Proteome of wild-type mouse liver sampled across a circadian time course (rows 1–240 of 3370)

Livers from wild-type mice were collected at successive times of day while the animals were kept without external timing cues, as the reference for a study of 24-hour molecular rhythms in mice lacking the core clock transcription factor BMAL1. All time points are combined here to describe the overall protein content of the liver.

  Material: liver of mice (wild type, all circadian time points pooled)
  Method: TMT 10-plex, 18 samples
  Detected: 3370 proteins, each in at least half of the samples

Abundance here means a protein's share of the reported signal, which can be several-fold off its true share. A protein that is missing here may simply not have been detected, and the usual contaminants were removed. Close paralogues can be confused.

  Carbamoyl-phosphate synthase [ammonia], mitochondrial (Cps1); 4.1%
  Keratin, type II cytoskeletal 8 (Krt8); 1.2%
  ATP synthase F(1) complex subunit alpha, mitochondrial (Atp5f1a); 1%
  ATP synthase F(1) complex catalytic subunit beta, mitochondrial (Atp5f1b); 0.98%
  Aspartate aminotransferase, mitochondrial (Got2); 0.97%
  Endoplasmic reticulum chaperone BiP (Hspa5); 0.83%
  Albumin (Alb); 0.81%
  60 kDa heat shock protein, mitochondrial (Hspd1); 0.8%
  Glutamate dehydrogenase 1, mitochondrial (Glud1); 0.78%
  Protein disulfide-isomerase (P4hb); 0.77%
  Keratin, type I cytoskeletal 18 (Krt18); 0.72%
  Calreticulin (Calr); 0.66%
  Catalase (Cat); 0.65%
  Endoplasmin (Hsp90b1); 0.64%
  Sarcosine dehydrogenase, mitochondrial (Sardh); 0.58%
  3-ketoacyl-CoA thiolase, mitochondrial (Acaa2); 0.57%
  Actin, cytoplasmic 2 (Actg1/Actb); 0.55%
  Protein disulfide-isomerase A3 (Pdia3); 0.54%
  Sterol carrier protein 2 (Scp2); 0.49%
  Uricase (Uox); 0.46%
  Myosin-9 (Myh9); 0.46%
  Calnexin (Canx); 0.46%
  Aldehyde dehydrogenase, mitochondrial (Aldh2); 0.44%
  Ornithine transcarbamylase, mitochondrial (Otc); 0.44%
  Protein disulfide-isomerase A4 (Pdia4); 0.44%
  Malate dehydrogenase, mitochondrial (Mdh2); 0.42%
  Hydroxymethylglutaryl-CoA synthase, mitochondrial (Hmgcs2); 0.4%
  Hydroxyacyl-coenzyme A dehydrogenase, mitochondrial (Hadh); 0.4%
  Carboxylesterase 1D (Ces1d); 0.39%
  ATP synthase peripheral stalk subunit d, mitochondrial (Atp5pd); 0.39%
  Betaine--homocysteine S-methyltransferase 1 (Bhmt); 0.39%
  ADP/ATP translocase 2 (Slc25a5); 0.39%
  Pyruvate carboxylase, mitochondrial (Pc); 0.38%
  Carboxylesterase 3A (Ces3a); 0.37%
  Dimethylglycine dehydrogenase, mitochondrial (Dmgdh); 0.36%
  Hypoxia up-regulated protein 1 (Hyou1); 0.36%
  Long-chain-fatty-acid--CoA ligase 1 (Acsl1); 0.36%
  UDP-glucuronosyltransferase 1A1 (Ugt1a1); 0.34%
  Acetyl-CoA acetyltransferase, mitochondrial (Acat1); 0.33%
  Major urinary protein 5 (Mup8); 0.32%
  Electrogenic aspartate/glutamate antiporter SLC25A13, mitochondrial (Slc25a13); 0.32%
  ATP synthase peripheral stalk subunit OSCP, mitochondrial (Atp5po); 0.32%
  Histone H2B type 1-P (Hist1h2bp/H2bc3/H2bc7/…); 0.31%
  Alpha-aminoadipic semialdehyde dehydrogenase (Aldh7a1); 0.31%
  Cytochrome c oxidase subunit 4 isoform 1, mitochondrial (Cox4i1); 0.3%
  Trifunctional enzyme subunit alpha, mitochondrial (Hadha); 0.3%
  Succinate dehydrogenase [ubiquinone] flavoprotein subunit, mitochondrial (Sdha); 0.29%
  Apolipoprotein E (Apoe); 0.29%
  Stress-70 protein, mitochondrial (Hspa9); 0.29%
  Dolichyl-diphosphooligosaccharide--protein glycosyltransferase subunit 1 (Rpn1); 0.28%
  Cytosolic 10-formyltetrahydrofolate dehydrogenase (Aldh1l1); 0.28%
  Methylmalonate-semialdehyde/malonate-semialdehyde dehydrogenase [acylating], mitochondrial (Aldh6a1); 0.28%
  Succinate dehydrogenase [ubiquinone] iron-sulfur subunit, mitochondrial (Sdhb); 0.27%
  Delta-1-pyrroline-5-carboxylate dehydrogenase, mitochondrial (Aldh4a1); 0.27%
  ATP synthase F(1) complex subunit gamma, mitochondrial (Atp5f1c); 0.27%
  10 kDa heat shock protein, mitochondrial (Hspe1); 0.27%
  Histone H2A type 2-A (Hist2h2aa1/H2ac20); 0.27%
  Spectrin alpha chain, non-erythrocytic 1 (Sptan1); 0.26%
  Plectin (Plec); 0.26%
  Peroxisomal acyl-coenzyme A oxidase 1 (Acox1); 0.26%
  Electron transfer flavoprotein-ubiquinone oxidoreductase, mitochondrial (Etfdh); 0.26%
  Elongation factor 1-alpha 1 (Eef1a1); 0.26%
  Microsomal triglyceride transfer protein large subunit (Mttp); 0.25%
  Complement C3 (C3); 0.25%
  MICOS complex subunit Mic60 (Immt); 0.25%
  Arginase-1 (Arg1); 0.25%
  Argininosuccinate synthase (Ass1); 0.25%
  Prohibitin-2 (Phb2); 0.25%
  Cytochrome P450 2F2 (Cyp2f2); 0.24%
  Thiosulfate sulfurtransferase (Tst); 0.24%
  Aconitate hydratase, mitochondrial (Aco2); 0.24%
  Flavin-containing monooxygenase 5 (Fmo5); 0.24%
  Cytochrome b-c1 complex subunit 1, mitochondrial (Uqcrc1); 0.23%
  Long-chain specific acyl-CoA dehydrogenase, mitochondrial (Acadl); 0.23%
  Ribosome-binding protein 1 (Rrbp1); 0.23%
  Fatty acid synthase (Fasn); 0.23%
  UDP-glucuronosyltransferase 2B17 (Ugt2b17); 0.22%
  Clathrin heavy chain 1 (Cltc); 0.22%
  Adenylate kinase 2, mitochondrial (Ak2); 0.22%
  Alpha-aminoadipic semialdehyde synthase, mitochondrial (Aass); 0.22%
  Prelamin-A/C (Lmna); 0.21%
  Cytochrome b-c1 complex subunit 2, mitochondrial (Uqcrc2); 0.21%
  Cytochrome c oxidase subunit 5B, mitochondrial (Cox5b); 0.21%
  Heat shock cognate 71 kDa protein (Hspa8); 0.21%
  Fumarate hydratase, mitochondrial (Fh); 0.21%
  Succinate--CoA ligase [GDP-forming] subunit beta, mitochondrial (Suclg2); 0.21%
  Cytochrome P450 2E1 (Cyp2e1); 0.21%
  Cytochrome b-c1 complex subunit Rieske, mitochondrial (Uqcrfs1); 0.21%
  Propionyl-CoA carboxylase alpha chain, mitochondrial (Pcca); 0.2%
  Non-selective voltage-gated ion channel VDAC1 (Vdac1); 0.2%
  Hemoglobin subunit alpha (Hba); 0.2%
  Prohibitin 1 (Phb1); 0.2%
  Cytochrome b-c1 complex subunit 7 (Uqcrb); 0.2%
  Peroxisomal bifunctional enzyme (Ehhadh); 0.2%
  Dihydrolipoyl dehydrogenase, mitochondrial (Dld); 0.2%
  Sodium/potassium-transporting ATPase subunit alpha-1 (Atp1a1); 0.2%
  Trifunctional enzyme subunit beta, mitochondrial (Hadhb); 0.19%
  L-gulonolactone oxidase (Gulo); 0.19%
  B-cell receptor-associated protein 31 (Bcap31); 0.19%
  Acyl-coenzyme A synthetase ACSM1, mitochondrial (Acsm1); 0.18%
  Fibronectin (Fn1); 0.18%
  Peroxisomal multifunctional enzyme type 2 (Hsd17b4); 0.18%
  Large ribosomal subunit protein uL3 (Rpl3); 0.18%
  Glyceraldehyde-3-phosphate dehydrogenase (Gapdh); 0.18%
  Prolow-density lipoprotein receptor-related protein 1 (Lrp1); 0.18%
  Collagen alpha-3(VI) chain (Col6a3); 0.18%
  Carboxylesterase 1F (Ces1f); 0.18%
  Microsomal glutathione S-transferase 1 (Mgst1); 0.17%
  Thiol S-methyltransferase TMT1B (Tmt1b); 0.17%
  Long-chain fatty acid transport protein 5 (Slc27a5); 0.17%
  Electron transfer flavoprotein subunit alpha, mitochondrial (Etfa); 0.17%
  Long-chain fatty acid transport protein 2 (Slc27a2); 0.17%
  Isocitrate dehydrogenase [NADP], mitochondrial (Idh2); 0.17%
  Heat shock protein HSP 90-beta (Hsp90ab1); 0.17%
  Annexin (Anxa6); 0.16%
  Pyrethroid hydrolase Ces2e (Ces2e); 0.16%
  Hemoglobin subunit beta-1 (Hbb-b1); 0.16%
  Ras GTPase-activating-like protein IQGAP2 (Iqgap2); 0.16%
  Very long-chain specific acyl-CoA dehydrogenase, mitochondrial (Acadvl); 0.16%
  Peptidyl-prolyl cis-trans isomerase B (Ppib); 0.16%
  Neutral alpha-glucosidase AB (Ganab); 0.16%
  Enoyl-CoA hydratase, mitochondrial (Echs1); 0.16%
  Superoxide dismutase [Mn], mitochondrial (Sod2); 0.16%
  Annexin A5 (Anxa5); 0.16%
  NADPH--cytochrome P450 reductase (Por); 0.16%
  Fatty acid-binding protein, liver (Fabp1); 0.16%
  Succinate--CoA ligase [ADP-forming] subunit beta, mitochondrial (Sucla2); 0.16%
  Epoxide hydrolase 1 (Ephx1); 0.16%
  Superoxide dismutase [Cu-Zn] (Sod1); 0.15%
  Estradiol 17 beta-dehydrogenase 5 (Akr1c6); 0.15%
  Dehydrogenase/reductase SDR family member 4 (Dhrs4); 0.15%
  Cytochrome P450 3A11 (Cyp3a11); 0.15%
  UDP-glucuronosyltransferase (Ugt2b1); 0.15%
  NADH-ubiquinone oxidoreductase 75 kDa subunit, mitochondrial (Ndufs1); 0.15%
  Enoyl-CoA delta isomerase 1, mitochondrial (Eci1); 0.15%
  GTP:AMP phosphotransferase AK3, mitochondrial (Ak3); 0.15%
  Glycine N-acyltransferase (Glyat); 0.15%
  Fructose-bisphosphate aldolase B (Aldob); 0.15%
  Carnitine O-palmitoyltransferase 2, mitochondrial (Cpt2); 0.15%
  C-1-tetrahydrofolate synthase, cytoplasmic (Mthfd1); 0.15%
  Medium-chain acyl-CoA ligase ACSF2, mitochondrial (Acsf2); 0.15%
  Cytochrome c oxidase subunit 5A, mitochondrial (Cox5a); 0.14%
  Murinoglobulin-1 (Mug1); 0.14%
  ATP-binding cassette sub-family D member 3 (Abcd3); 0.14%
  Retinol dehydrogenase 7 (Rdh7); 0.14%
  MICOS complex subunit Mic19 (Chchd3); 0.14%
  Vitamin D-binding protein (Gc); 0.14%
  Glutathione S-transferase Mu 1 (Gstm1); 0.14%
  Transcription factor A, mitochondrial (Tfam); 0.14%
  Glutamine amidotransferase-like class 1 domain-containing protein 3, mitochondrial (Gatd3); 0.14%
  Electron transfer flavoprotein subunit beta (Etfb); 0.14%
  Choline dehydrogenase, mitochondrial (Chdh); 0.14%
  Isovaleryl-CoA dehydrogenase, mitochondrial (Ivd); 0.14%
  Succinate--CoA ligase [ADP/GDP-forming] subunit alpha, mitochondrial (Suclg1); 0.14%
  Small ribosomal subunit protein uS3 (Rps3); 0.14%
  Leucine-rich PPR motif-containing protein, mitochondrial (Lrpprc); 0.14%
  NADH dehydrogenase [ubiquinone] flavoprotein 1, mitochondrial (Ndufv1); 0.14%
  ATP synthase peripheral stalk subunit F6, mitochondrial (Atp5pf); 0.14%
  Tropomyosin alpha-3 chain (Tpm3); 0.14%
  Small ribosomal subunit protein eS1 (Rps3a); 0.13%
  Protein NipSnap homolog 1 (Nipsnap1); 0.13%
  11-beta-hydroxysteroid dehydrogenase 1 (Hsd11b1); 0.13%
  Spectrin beta chain, non-erythrocytic 1 (Sptbn1); 0.13%
  Glucosidase 2 subunit beta (Prkcsh); 0.13%
  NADH-cytochrome b5 reductase 3 (Cyb5r3); 0.13%
  Vigilin (Hdlbp); 0.13%
  Serine hydrolase BPHL (Bphl); 0.13%
  Medium-chain specific acyl-CoA dehydrogenase, mitochondrial (Acadm); 0.13%
  Dipeptidyl peptidase 4 (Dpp4); 0.13%
  Pyrethroid hydrolase Ces2a (Ces2a); 0.13%
  Protein disulfide-isomerase A6 (Pdia6); 0.13%
  Antithrombin-III (Serpinc1); 0.13%
  2-oxoglutarate dehydrogenase complex component E1 (Ogdh); 0.13%
  Liver carboxylesterase 1 (Ces1); 0.13%
  Dihydrolipoyllysine-residue succinyltransferase component of 2-oxoglutarate dehydrogenase complex, mitochondrial (Dlst); 0.12%
  D-beta-hydroxybutyrate dehydrogenase, mitochondrial (Bdh1); 0.12%
  Amine oxidase [flavin-containing] B (Maob); 0.12%
  Protein ERGIC-53 (Lman1); 0.12%
  Long-chain-fatty-acid--CoA ligase 5 (Acsl5); 0.12%
  Sulfite oxidase, mitochondrial (Suox); 0.12%
  Cytochrome P450 1A2 (Cyp1a2); 0.12%
  Peroxiredoxin-1 (Prdx1); 0.12%
  ATP synthase peripheral stalk subunit b, mitochondrial (Atp5pb); 0.12%
  Histone H4 (H4c1); 0.12%
  Epiplakin (Eppk1); 0.12%
  Delta(3,5)-Delta(2,4)-dienoyl-CoA isomerase, mitochondrial (Ech1); 0.12%
  Small ribosomal subunit protein eS4 (Rps4x); 0.12%
  Vimentin (Vim); 0.12%
  Apolipoprotein B-100 (Apob); 0.12%
  Serine hydroxymethyltransferase, mitochondrial (Shmt2); 0.12%
  GDH/6PGL endoplasmic bifunctional protein (H6pd); 0.12%
  ATP synthase F(0) complex subunit e, mitochondrial (Atp5me); 0.11%
  17-beta-hydroxysteroid dehydrogenase 13 (Hsd17b13); 0.11%
  Ornithine aminotransferase, mitochondrial (Oat); 0.11%
  Heterogeneous nuclear ribonucleoprotein U (Hnrnpu); 0.11%
  Apoptosis-inducing factor 1, mitochondrial (Aifm1); 0.11%
  Lon protease homolog, mitochondrial (Lonp1); 0.11%
  Protein disulfide-isomerase A5 (Pdia5); 0.11%
  Methylmalonyl-CoA mutase, mitochondrial (Mmut); 0.11%
  Phospholipid-transporting ATPase 11C (Atp11c); 0.11%
  UDP-glucuronosyltransferase 2A3 (Ugt2a3); 0.11%
  Filamin-B (Flnb); 0.11%
  Isocitrate dehydrogenase [NADP] cytoplasmic (Idh1); 0.11%
  Alcohol dehydrogenase 1 (Adh1); 0.11%
  Short-chain specific acyl-CoA dehydrogenase, mitochondrial (Acads); 0.11%
  3-hydroxyisobutyryl-CoA hydrolase, mitochondrial (Hibch); 0.11%
  DnaJ homolog subfamily C member 3 (Dnajc3); 0.11%
  Cytochrome P450 2C29 (Cyp2c29); 0.11%
  Cytochrome c oxidase subunit 6B1 (Cox6b1); 0.11%
  4-aminobutyrate aminotransferase, mitochondrial (Abat); 0.11%
  Aldehyde dehydrogenase (Aldh3a2); 0.11%
  Pregnancy zone protein (Pzp); 0.11%
  Alpha-1-antitrypsin 1-4 (Serpina1d); 0.1%
  Complement C4-B (C4b/C4a); 0.1%
  Glycerol-3-phosphate dehydrogenase, mitochondrial (Gpd2); 0.1%
  Cytochrome P450 2A12 (Cyp2a12); 0.1%
  Alanine--glyoxylate aminotransferase 2, mitochondrial (Agxt2); 0.1%
  Apolipoprotein A-I (Apoa1); 0.1%
  Small ribosomal subunit protein eS10 (Rps10); 0.1%
  Solute carrier family 25 member 3 (Slc25a3); 0.1%
  Acylcarnitine hydrolase (Ces2c); 0.1%
  Cytochrome b-c1 complex subunit 6, mitochondrial (Uqcrh); 0.1%
  Small ribosomal subunit protein eS7 (Rps7); 0.1%
  Cytosol aminopeptidase (Lap3); 0.1%
  Adenosylhomocysteinase (Ahcy); 0.099%
  Lipoamide acyltransferase component of branched-chain alpha-keto acid dehydrogenase complex, mitochondrial (Dbt); 0.099%
  NADH dehydrogenase [ubiquinone] 1 alpha subcomplex subunit 9, mitochondrial (Ndufa9); 0.099%
  Cytochrome P450 4A12A (Cyp4a12a); 0.099%
  Large ribosomal subunit protein eL6 (Rpl6); 0.099%
  Plasminogen (Plg); 0.098%
  2,4-dienoyl-CoA reductase [(3E)-enoyl-CoA-producing], mitochondrial (Decr1); 0.098%
  Staphylococcal nuclease domain-containing protein 1 (Snd1); 0.098%
  Cytochrome P450 2D26 (Cyp2d26); 0.098%
  Cytochrome c oxidase subunit NDUFA4 (Ndufa4); 0.097%
  3-ketoacyl-CoA thiolase B, peroxisomal (Acaa1b); 0.097%
  S-adenosylmethionine synthase isoform type-1 (Mat1a); 0.096%
  Apolipoprotein C-I (Apoc1); 0.096%
  Haptoglobin (Hp); 0.096%
  Dihydrolipoyllysine-residue acetyltransferase component of pyruvate dehydrogenase complex, mitochondrial (Dlat); 0.095%
  Talin-1 (Tln1); 0.094%

The mitochondrial urea-cycle enzyme carbamoyl-phosphate synthase 1 leads the list, with ornithine transcarbamylase, the aspartate/glutamate carrier citrin, glutamate dehydrogenase and aspartate aminotransferase also high, reflecting the liver's role in nitrogen disposal. Hepatocyte keratins 8 and 18, albumin, a major urinary protein, uricase and enzymes of fatty acid oxidation and one-carbon metabolism (sarcosine, dimethylglycine and betaine–homocysteine handling) complete a typical liver profile. Albumin and apolipoprotein E are made by hepatocytes but can also come from blood retained in the tissue.